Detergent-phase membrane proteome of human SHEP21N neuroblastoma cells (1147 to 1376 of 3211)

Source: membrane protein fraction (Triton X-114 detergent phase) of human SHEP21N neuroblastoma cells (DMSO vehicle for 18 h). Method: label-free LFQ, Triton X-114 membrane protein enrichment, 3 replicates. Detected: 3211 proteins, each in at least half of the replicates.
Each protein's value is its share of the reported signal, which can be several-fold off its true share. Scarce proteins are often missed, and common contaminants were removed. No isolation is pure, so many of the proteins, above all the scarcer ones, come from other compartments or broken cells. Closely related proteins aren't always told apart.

Rank,Symbol,Protein id,Protein name,Amount (ppm),Detected in,Usual location
1147,SMIM20,Q8N5G0,Small integral membrane protein 20,97,3/3,mitochondrion and secreted
1148,CARD19,Q96LW7,Caspase recruitment domain-containing protein 19,97,3/3,nucleus and endoplasmic reticulum
1149,RPL15,P61313,Large ribosomal subunit protein eL15,97,3/3,cytoplasm
1150,PTDSS2,Q9BVG9,Phosphatidylserine synthase 2,97,3/3,endoplasmic reticulum
1151,ZDHHC20,Q5W0Z9,Palmitoyltransferase ZDHHC20,96,3/3,Golgi and cell membrane
1152,ALDH4A1,P30038,"Delta-1-pyrroline-5-carboxylate dehydrogenase, mitochondrial",96,3/3,mitochondrion
1153,S100A10,P60903,Protein S100-A10,96,3/3,
1154,EIF2B3,Q9NR50,Translation initiation factor eIF2B subunit gamma,96,3/3,cytoplasm and cytosol
1155,MTHFD2,P13995,"Bifunctional methylenetetrahydrofolate dehydrogenase/cyclohydrolase, mitochondrial",96,3/3,mitochondrion
1156,AARS2,Q5JTZ9,"Alanine--tRNA ligase, mitochondrial",96,3/3,mitochondrion
1157,MMP14,P50281,Matrix metalloproteinase-14,96,3/3,cell membrane and melanosome
1158,BCL2L1,Q07817,Bcl-2-like protein 1,96,3/3,mitochondrion and cytoplasmic vesicle
1159,RTTN,Q86VV8,Rotatin,96,3/3,cytoplasm and cytoskeleton
1160,GALNT1,Q10472,Polypeptide N-acetylgalactosaminyltransferase 1,96,3/3,Golgi and secreted
1161,TMEM222,Q9H0R3,Transmembrane protein 222,96,3/3,membrane and cell projection
1162,SKP2,Q13309,S-phase kinase-associated protein 2,96,3/3,cytoplasm and nucleus
1163,ANKLE2,Q86XL3,Ankyrin repeat and LEM domain-containing protein 2,95,3/3,endoplasmic reticulum
1164,MFSD10,Q14728,Major facilitator superfamily domain-containing protein 10,95,3/3,nucleus and cell membrane
1165,DNAJA3,Q96EY1,"DnaJ homolog subfamily A member 3, mitochondrial",95,3/3,mitochondrion and cytoplasm
1166,PDHA1,P08559,"Pyruvate dehydrogenase E1 component subunit alpha, somatic form, mitochondrial",95,3/3,mitochondrion
1167,EIF3C/EIF3CL,Q99613,Eukaryotic translation initiation factor 3 subunit C,95,3/3,cytoplasm
1168,TBC1D9B,Q66K14,TBC1 domain family member 9B,95,3/3,membrane
1169,STX5,Q13190,Syntaxin-5,95,3/3,endoplasmic reticulum and Golgi
1170,ST7,Q9NRC1,Suppressor of tumorigenicity 7 protein,94,3/3,membrane
1171,LDHA,P00338,L-lactate dehydrogenase A chain,94,3/3,cytoplasm
1172,NIPSNAP1,Q9BPW8,Protein NipSnap homolog 1,94,3/3,mitochondrion
1173,MCUR1,Q96AQ8,Mitochondrial calcium uniporter regulator 1,94,3/3,mitochondrion
1174,MPST,P25325,3-mercaptopyruvate sulfurtransferase,94,3/3,cytoplasm and mitochondrion
1175,PSEN1,P49768,Presenilin-1,94,3/3,endoplasmic reticulum and Golgi
1176,TRIM28,Q13263,Transcription intermediary factor 1-beta,94,3/3,nucleus
1177,JAM3,Q9BX67,Junctional adhesion molecule C,93,3/3,cell membrane and cell junction
1178,KGD4,P82909,Alpha-ketoglutarate dehydrogenase component 4,93,3/3,mitochondrion
1179,RHOT1,Q8IXI2,Mitochondrial Rho GTPase 1,93,3/3,mitochondrion
1180,PIK3R4,Q99570,Phosphoinositide 3-kinase regulatory subunit 4,93,3/3,late endosome and cytoplasmic vesicle
1181,RP2,O75695,Protein XRP2,93,3/3,cell membrane and cell projection
1182,SYVN1,Q86TM6,E3 ubiquitin-protein ligase synoviolin,92,3/3,endoplasmic reticulum
1183,GPRC5A,Q8NFJ5,Retinoic acid-induced protein 3,92,3/3,cell membrane and cytoplasmic vesicle membrane
1184,PSMA7,O14818,Proteasome subunit alpha type-7,92,3/3,cytoplasm and nucleus
1185,RPL18A,Q02543,Large ribosomal subunit protein eL20,92,3/3,cytoplasm
1186,GCDH,Q92947,"Glutaryl-CoA dehydrogenase, mitochondrial",92,3/3,mitochondrion
1187,PTDSS1,P48651,Phosphatidylserine synthase 1,92,3/3,endoplasmic reticulum
1188,IQGAP3,Q86VI3,Ras GTPase-activating-like protein IQGAP3,92,3/3,
1189,HMGB1,P09429,High mobility group protein B1,92,3/3,nucleus and chromosome
1190,GPAT4,Q86UL3,Glycerol-3-phosphate acyltransferase 4,92,3/3,endoplasmic reticulum
1191,LAMTOR2,Q9Y2Q5,Ragulator complex protein LAMTOR2,91,3/3,late endosome membrane and lysosome
1192,TACC1,O75410,Transforming acidic coiled-coil-containing protein 1,91,3/3,cytoplasm and nucleus
1193,AKAP12,Q02952,A-kinase anchor protein 12,91,3/3,cytoplasm and cell cortex
1194,BET1L,Q9NYM9,BET1-like protein,91,3/3,Golgi
1195,WASHC5,Q12768,WASH complex subunit 5,91,3/3,cytoplasm and cytosol
1196,COASY,Q13057,Bifunctional coenzyme A synthase,91,3/3,cytoplasm and mitochondrion
1197,PITPNA,Q00169,Phosphatidylinositol transfer protein alpha isoform,91,3/3,cytoplasm and nucleus
1198,KDELR1,P24390,ER lumen protein-retaining receptor 1,91,3/3,Golgi and cytoplasmic vesicle
1199,HADHA,P40939,"Trifunctional enzyme subunit alpha, mitochondrial",90,3/3,mitochondrion
1200,ATP13A3,Q9H7F0,Polyamine-transporting ATPase 13A3,90,3/3,recycling endosome membrane and early endosome membrane
1201,NAE1,Q13564,NEDD8-activating enzyme E1 regulatory subunit,90,3/3,cell membrane
1202,TOR1AIP2,Q8NFQ8,Torsin-1A-interacting protein 2,90,3/3,endoplasmic reticulum and nucleus
1203,ATP11B,Q9Y2G3,Phospholipid-transporting ATPase IF,90,3/3,recycling endosome membrane and early endosome
1204,CUL4B,Q13620,Cullin-4B,90,3/3,cytoplasm and nucleus
1205,TYW1/TYW1B,Q9NV66,S-adenosyl-L-methionine-dependent tRNA 4-demethylwyosine synthase TYW1,90,3/3,
1206,GDE1,Q9NZC3,Glycerophosphodiester phosphodiesterase 1,90,3/3,cell membrane and cytoplasmic vesicle membrane
1207,VMA21,Q3ZAQ7,Vacuolar ATPase assembly integral membrane protein VMA21,90,3/3,endoplasmic reticulum and cytoplasmic vesicle
1208,BCLAF1,Q9NYF8,Bcl-2-associated transcription factor 1,90,3/3,cytoplasm and nucleus
1209,RPL14,P50914,Large ribosomal subunit protein eL14,90,3/3,cytoplasm
1210,RUSF1,Q96GQ5,RUS family member 1,90,3/3,membrane
1211,PRKACB,P22694,cAMP-dependent protein kinase catalytic subunit beta,90,3/3,cytoplasm and cell membrane
1212,GART,P22102,Trifunctional purine biosynthetic protein adenosine-3,89,3/3,
1213,NDUFB9,Q9Y6M9,NADH dehydrogenase [ubiquinone] 1 beta subcomplex subunit 9,89,3/3,mitochondrion
1214,PYCR2,Q96C36,Pyrroline-5-carboxylate reductase 2,89,3/3,cytoplasm and mitochondrion
1215,CUL2,Q13617,Cullin-2,89,3/3,nucleus
1216,SURF1,Q15526,Surfeit locus protein 1,89,3/3,mitochondrion
1217,GPC1,P35052,Glypican-1,89,3/3,cell membrane and endosome
1218,TMEM38B,Q9NVV0,Trimeric intracellular cation channel type B,89,3/3,endoplasmic reticulum
1219,QRSL1,Q9H0R6,"Glutamyl-tRNA(Gln) amidotransferase subunit A, mitochondrial",89,3/3,mitochondrion
1220,TRABD,Q9H4I3,TraB domain-containing protein,89,3/3,
1221,EI24,O14681,Etoposide-induced protein 2.4 homolog,88,3/3,nucleus and cytoplasm
1222,DYM,Q7RTS9,Dymeclin,88,3/3,cytoplasm and Golgi
1223,WLS,Q5T9L3,Protein wntless homolog,88,3/3,Golgi and cytoplasmic vesicle membrane
1224,NQO1,P15559,NAD(P)H dehydrogenase [quinone] 1,88,3/3,cytoplasm and cytosol
1225,PEX1,O43933,Peroxisomal ATPase PEX1,87,3/3,cytoplasm and cytosol
1226,S100A11,P31949,Protein S100-A11,87,3/3,cytoplasm and nucleus
1227,P3H4,Q92791,Endoplasmic reticulum protein SC65,87,3/3,endoplasmic reticulum
1228,ABL2,P42684,Tyrosine-protein kinase ABL2,87,3/3,cytoplasm and cytoskeleton
1229,GEMIN4,P57678,Gem-associated protein 4,87,3/3,cytoplasm and nucleus
1230,SLC25A46,Q96AG3,Mitochondrial outer membrane protein SLC25A46,87,3/3,mitochondrion
1231,STX6,O43752,Syntaxin-6,86,3/3,Golgi and recycling endosome membrane
1232,GNA13,Q14344,Guanine nucleotide-binding protein subunit alpha-13,86,3/3,cell membrane and melanosome
1233,TMEM30A,Q9NV96,Cell cycle control protein 50A,86,3/3,membrane and cell membrane
1234,TMED1,Q13445,Transmembrane emp24 domain-containing protein 1,86,3/3,cell membrane and endoplasmic reticulum
1235,COPG1,Q9Y678,Coatomer subunit gamma-1,86,3/3,cytoplasm and Golgi
1236,DAP3,P51398,Small ribosomal subunit protein mS29,86,3/3,mitochondrion
1237,TAPBP,O15533,Tapasin,86,3/3,endoplasmic reticulum
1238,ABCB8,Q9NUT2,Mitochondrial potassium channel ATP-binding subunit,85,3/3,mitochondrion
1239,SLC20A1,Q8WUM9,Sodium-dependent phosphate transporter 1,85,3/3,cell membrane
1240,RPS26/RPS26P11,P62854,Small ribosomal subunit protein eS26,85,3/3,cytoplasm and cytosol
1241,MRI1,Q9BV20,Methylthioribose-1-phosphate isomerase,85,3/3,nucleus and cytoplasm
1242,ABCE1,P61221,ATP-binding cassette sub-family E member 1,85,3/3,cytoplasm and mitochondrion
1243,LETM1,O95202,Mitochondrial proton/calcium exchanger protein,85,3/3,mitochondrion
1244,HSDL1,Q3SXM5,Inactive hydroxysteroid dehydrogenase-like protein 1,85,3/3,mitochondrion
1245,EMC8,O43402,ER membrane protein complex subunit 8,85,3/3,endoplasmic reticulum
1246,SLC25A19,Q9HC21,Mitochondrial thiamine pyrophosphate carrier,84,3/3,mitochondrion
1247,SDAD1,Q9NVU7,Protein SDA1 homolog,84,3/3,nucleus and nucleolus
1248,COX20,Q5RI15,"Cytochrome c oxidase assembly protein COX20, mitochondrial",84,3/3,mitochondrion
1249,H3C15/H3-4/H3-3A/…,Q71DI3,Histone H3.2,84,3/3,nucleus and chromosome
1250,LMF2,Q9BU23,Lipase maturation factor 2,84,3/3,endoplasmic reticulum
1251,ELOVL1,Q9BW60,Very long chain fatty acid elongase 1,84,3/3,endoplasmic reticulum
1252,PSMB2,P49721,Proteasome subunit beta type-2,84,3/3,cytoplasm and nucleus
1253,GPN1,Q9HCN4,GPN-loop GTPase 1,84,3/3,cytoplasm and nucleus
1254,VTI1A,Q96AJ9,Vesicle transport through interaction with t-SNAREs homolog 1A,84,3/3,cytoplasmic vesicle and Golgi
1255,RPL31,P62899,Large ribosomal subunit protein eL31,84,3/3,cytoplasm
1256,KIFBP,Q96EK5,KIF-binding protein,83,3/3,cytoplasm and cytoskeleton
1257,NONO,Q15233,Non-POU domain-containing octamer-binding protein,83,3/3,nucleus and nucleolus
1258,RPL32,P62910,Large ribosomal subunit protein eL32,83,3/3,cytoplasm
1259,VKORC1,Q9BQB6,Vitamin K epoxide reductase complex subunit 1,83,3/3,endoplasmic reticulum
1260,CD46,P15529,Membrane cofactor protein,83,3/3,cytoplasmic vesicle and secretory vesicle
1261,CD59,P13987,CD59 glycoprotein,83,2/3,cell membrane and secreted
1262,TMEM11,P17152,"Transmembrane protein 11, mitochondrial",83,3/3,mitochondrion
1263,STARD3NL,O95772,STARD3 N-terminal-like protein,82,3/3,late endosome membrane
1264,KRAS,P01116,GTPase KRas,82,3/3,cell membrane and endomembrane system
1265,L2HGDH,Q9H9P8,"L-2-hydroxyglutarate dehydrogenase, mitochondrial",82,3/3,mitochondrion
1266,INTS2,Q9H0H0,Integrator complex subunit 2,82,3/3,nucleus and cytoplasm
1267,STEAP1,Q9UHE8,STEAP1 protein,82,3/3,endosome membrane and cell membrane
1268,SCFD1,Q8WVM8,Sec1 family domain-containing protein 1,82,3/3,cytoplasm and endoplasmic reticulum
1269,DPM3,Q9P2X0,Dolichol-phosphate mannosyltransferase subunit 3,82,3/3,endoplasmic reticulum
1270,CDK6,Q00534,Cyclin-dependent kinase 6,82,3/3,cytoplasm and nucleus
1271,TARBP1,Q13395,tRNA (guanosine(18)-2'-O)-methyltransferase TARBP1,82,3/3,
1272,TMEM179B,Q7Z7N9,Transmembrane protein 179B,82,3/3,membrane
1273,AIFM1,O95831,"Apoptosis-inducing factor 1, mitochondrial",82,3/3,mitochondrion and cytoplasm
1274,BAK1,Q16611,Bcl-2 homologous antagonist/killer,82,3/3,mitochondrion
1275,MRPL11,Q9Y3B7,Large ribosomal subunit protein uL11m,81,3/3,mitochondrion
1276,INF2,Q27J81,Inverted formin-2,81,3/3,cytoplasm and perinuclear region
1277,MARCKSL1,P49006,MARCKS-related protein,81,3/3,cytoplasm and cytoskeleton
1278,MAN1A2,O60476,"Mannosyl-oligosaccharide 1,2-alpha-mannosidase IB",81,3/3,Golgi
1279,PFN1,P07737,Profilin-1,81,3/3,cytoplasm and cytoskeleton
1280,FDFT1,P37268,Squalene synthase,81,3/3,endoplasmic reticulum
1281,UBE2D3,P61077,Ubiquitin-conjugating enzyme E2 D3,81,3/3,cell membrane and endosome membrane
1282,RPL29,P47914,Large ribosomal subunit protein eL29,81,3/3,cytoplasm
1283,INTS1,Q8N201,Integrator complex subunit 1,81,3/3,nucleus
1284,SLC19A1,P41440,Reduced folate transporter,81,3/3,cell membrane and apical cell membrane
1285,MMS22L,Q6ZRQ5,Protein MMS22-like,81,3/3,nucleus and chromosome
1286,PTPN2,P17706,Tyrosine-protein phosphatase non-receptor type 2,81,3/3,endoplasmic reticulum and nucleus
1287,EXOSC10,Q01780,Exosome complex component 10,81,3/3,cytoplasm and nucleus
1288,MYO1B,O43795,Unconventional myosin-Ib,81,3/3,
1289,PGS1,Q32NB8,"CDP-diacylglycerol--glycerol-3-phosphate 3-phosphatidyltransferase, mitochondrial",81,3/3,mitochondrion
1290,MT-CYB,P00156,Cytochrome b,80,3/3,mitochondrion
1291,PELO,Q9BRX2,Protein pelota homolog,80,3/3,cytoplasm
1292,RTL8C/RTL8B,A6ZKI3,Retrotransposon Gag-like protein 8C,80,3/3,
1293,LGALS3BP,Q08380,Galectin-3-binding protein,80,3/3,secreted and extracellular space
1294,CACNA2D1,P54289,Voltage-dependent calcium channel subunit alpha-2/delta-1,80,3/3,membrane and cell membrane
1295,ALG11,Q2TAA5,"GDP-Man:Man(3)GlcNAc(2)-PP-Dol alpha-1,2-mannosyltransferase",80,3/3,endoplasmic reticulum
1296,ERG28,Q9UKR5,Ergosterol biosynthetic protein 28 homolog,80,3/3,endoplasmic reticulum
1297,ALDH18A1,P54886,Delta-1-pyrroline-5-carboxylate synthase,80,3/3,mitochondrion
1298,QARS1,P47897,Glutamine--tRNA ligase,79,3/3,cytoplasm and cytosol
1299,TOMM70,O94826,Mitochondrial import receptor subunit TOM70,79,3/3,mitochondrion
1300,FKBP5,Q13451,Peptidyl-prolyl cis-trans isomerase FKBP5,79,3/3,cytoplasm and nucleus
1301,ANXA1,P04083,Annexin A1,79,3/3,nucleus and cytoplasm
1302,ADPRS,Q9NX46,ADP-ribosylhydrolase ARH3,79,3/3,nucleus and cytoplasm
1303,TGOLN2,O43493,Trans-Golgi network integral membrane protein 2,79,3/3,cell membrane and Golgi
1304,RAB3A,P20336,Ras-related protein Rab-3A,78,3/3,cytoplasm and cytosol
1305,ITGA4,P13612,Integrin alpha-4,78,3/3,membrane
1306,PAPSS2,O95340,Bifunctional 3'-phosphoadenosine 5'-phosphosulfate synthase 2,78,3/3,
1307,VWA8,A3KMH1,von Willebrand factor A domain-containing protein 8,78,3/3,mitochondrion and peroxisome
1308,HSD17B10,Q99714,3-hydroxyacyl-CoA dehydrogenase type-2,78,3/3,mitochondrion
1309,TRIM4,Q9C037,E3 ubiquitin-protein ligase TRIM4,78,3/3,cytoplasm
1310,RPL26/RPL26L1,P61254,Large ribosomal subunit protein uL24,78,3/3,cytoplasm
1311,MPV17,P39210,Mitochondrial inner membrane protein Mpv17,78,3/3,mitochondrion
1312,IFITM3,Q01628,Interferon-induced transmembrane protein 3,78,3/3,cell membrane and late endosome membrane
1313,TXNDC15,Q96J42,Thioredoxin domain-containing protein 15,77,3/3,cell projection and cilium membrane
1314,ARMC10,Q8N2F6,Armadillo repeat-containing protein 10,77,3/3,endoplasmic reticulum and mitochondrion
1315,ABHD12,Q8N2K0,Lysophosphatidylserine lipase ABHD12,77,3/3,endoplasmic reticulum
1316,VAT1,Q99536,Synaptic vesicle membrane protein VAT-1 homolog,77,3/3,cytoplasm and mitochondrion
1317,MAD2L1,Q13257,Mitotic spindle assembly checkpoint protein MAD2A,76,3/3,nucleus and chromosome
1318,MLKL,Q8NB16,Mixed lineage kinase domain-like protein,76,3/3,cytoplasm and cell membrane
1319,TMEM181,Q9P2C4,Transmembrane protein 181,76,3/3,membrane
1320,SLC52A2,Q9HAB3,"Solute carrier family 52, riboflavin transporter, member 2",76,3/3,cell membrane
1321,IARS2,Q9NSE4,"Isoleucine--tRNA ligase, mitochondrial",76,3/3,mitochondrion
1322,LAYN,Q6UX15,Layilin,76,3/3,membrane
1323,RAP1GDS1,P52306,Rap1 GTPase-GDP dissociation stimulator 1,76,3/3,cytoplasm and cytosol
1324,GDPD1,Q8N9F7,Lysophospholipase D GDPD1,76,3/3,cytoplasm and membrane
1325,RUVBL2,Q9Y230,RuvB-like 2,76,3/3,nucleus and nucleoplasm
1326,BID,P55957,BH3-interacting domain death agonist,76,3/3,cytoplasm and mitochondrion
1327,IRAK1,P51617,Interleukin-1 receptor-associated kinase 1,75,3/3,cytoplasm and nucleus
1328,HELLS,Q9NRZ9,Lymphoid-specific helicase,75,3/3,nucleus
1329,ARMC9,Q7Z3E5,LisH domain-containing protein ARMC9,75,3/3,cytoplasm and cytoskeleton
1330,P4HA1,P13674,Prolyl 4-hydroxylase subunit alpha-1,75,3/3,endoplasmic reticulum
1331,DNAJB14,Q8TBM8,DnaJ homolog subfamily B member 14,75,3/3,endoplasmic reticulum and nucleus
1332,DDR2,Q16832,Discoidin domain-containing receptor 2,75,3/3,cell membrane
1333,GMPPA,Q96IJ6,Mannose-1-phosphate guanylyltransferase regulatory subunit alpha,75,3/3,cytoplasm
1334,AACS,Q86V21,Acetoacetyl-CoA synthetase,75,3/3,cytoplasm and cytosol
1335,ACADSB,P45954,"Short/branched chain specific acyl-CoA dehydrogenase, mitochondrial",75,3/3,mitochondrion
1336,PIGO,Q8TEQ8,"GPI ethanolamine phosphate transferase 3, catalytic subunit",75,3/3,endoplasmic reticulum
1337,SLC25A20,O43772,Mitochondrial carnitine/acylcarnitine carrier protein,75,3/3,mitochondrion
1338,HPS6,Q86YV9,BLOC-2 complex member HPS6,75,3/3,microsome membrane and cytoplasm
1339,NDUFAF3,Q9BU61,NADH dehydrogenase [ubiquinone] 1 alpha subcomplex assembly factor 3,75,3/3,nucleus and mitochondrion
1340,CFL1/CFL2,P23528,Cofilin-1,75,3/3,nucleus and cytoplasm
1341,HEATR3,Q7Z4Q2,HEAT repeat-containing protein 3,75,3/3,
1342,PSMD14,O00487,26S proteasome non-ATPase regulatory subunit 14,75,3/3,
1343,CDKAL1,Q5VV42,Threonylcarbamoyladenosine tRNA methylthiotransferase,75,3/3,endoplasmic reticulum
1344,ITPR3,Q14573,"Inositol 1,4,5-trisphosphate-gated calcium channel ITPR3",75,3/3,endoplasmic reticulum and cytoplasmic vesicle
1345,CLN6,Q9NWW5,Ceroid-lipofuscinosis neuronal protein 6,75,3/3,endoplasmic reticulum
1346,COA1,Q9GZY4,Cytochrome c oxidase assembly factor 1 homolog,75,3/3,mitochondrion
1347,MANEA,Q5SRI9,"Glycoprotein endo-alpha-1,2-mannosidase",74,3/3,Golgi
1348,SLC25A17,O43808,Peroxisomal membrane protein PMP34,74,3/3,cytoplasm and peroxisome
1349,RRAS,P10301,Ras-related protein R-Ras,74,3/3,cell membrane
1350,VPS35L,Q7Z3J2,VPS35 endosomal protein-sorting factor-like,74,3/3,membrane and endosome
1351,CHEK1,O14757,Serine/threonine-protein kinase Chk1,74,2/3,nucleus and chromosome
1352,GCLM,P48507,Glutamate--cysteine ligase regulatory subunit,74,3/3,
1353,B2M,P61769,Beta-2-microglobulin,74,3/3,secreted and cell surface
1354,MRPL17,Q9NRX2,Large ribosomal subunit protein bL17m,74,3/3,mitochondrion
1355,RBM24/RBM38,Q9BX46,RNA-binding protein 24,74,3/3,nucleus and cytoplasm
1356,ENAH,Q8N8S7,Protein enabled homolog,74,3/3,cytoplasm and cytoskeleton
1357,MGST3,O14880,"Glutathione S-transferase 3, mitochondrial",74,3/3,mitochondrion
1358,SNRNP200,O75643,U5 small nuclear ribonucleoprotein 200 kDa helicase,74,3/3,nucleus
1359,TSPAN14,Q8NG11,Tetraspanin-14,74,3/3,cell membrane
1360,MCM4,P33991,DNA replication licensing factor MCM4,74,3/3,nucleus and chromosome
1361,MT-ND5,P03915,NADH-ubiquinone oxidoreductase chain 5,74,3/3,mitochondrion
1362,PSMA4,P25789,Proteasome subunit alpha type-4,73,3/3,cytoplasm and nucleus
1363,LDHB,P07195,L-lactate dehydrogenase B chain,73,3/3,cytoplasm and mitochondrion
1364,NDUFS8,O00217,"NADH dehydrogenase [ubiquinone] iron-sulfur protein 8, mitochondrial",73,3/3,mitochondrion
1365,PPID,Q08752,Peptidyl-prolyl cis-trans isomerase D,73,3/3,cytoplasm and nucleus
1366,TKFC,Q3LXA3,Triokinase/FMN cyclase,73,3/3,
1367,PCBP1,Q15365,Poly(rC)-binding protein 1,73,3/3,nucleus and cytoplasm
1368,TMED3,Q9Y3Q3,Transmembrane emp24 domain-containing protein 3,73,3/3,endoplasmic reticulum and Golgi
1369,CYFIP1,Q7L576,Cytoplasmic FMR1-interacting protein 1,73,3/3,cytoplasm and perinuclear region
1370,RCN1,Q15293,Reticulocalbin-1,73,3/3,endoplasmic reticulum
1371,SGPP1,Q9BX95,Sphingosine-1-phosphate phosphatase 1,73,3/3,endoplasmic reticulum and cell membrane
1372,AGPAT3,Q9NRZ7,1-acyl-sn-glycerol-3-phosphate acyltransferase gamma,73,3/3,endoplasmic reticulum and nucleus
1373,KMT2C,Q8NEZ4,Histone-lysine N-methyltransferase 2C,73,3/3,nucleus
1374,MRPL16,Q9NX20,Large ribosomal subunit protein uL16m,73,3/3,mitochondrion
1375,YBX1,P67809,Y-box-binding protein 1,73,3/3,cytoplasm and nucleus
1376,AIMP1,Q12904,Aminoacyl tRNA synthase complex-interacting multifunctional protein 1,73,3/3,nucleus and cytoplasm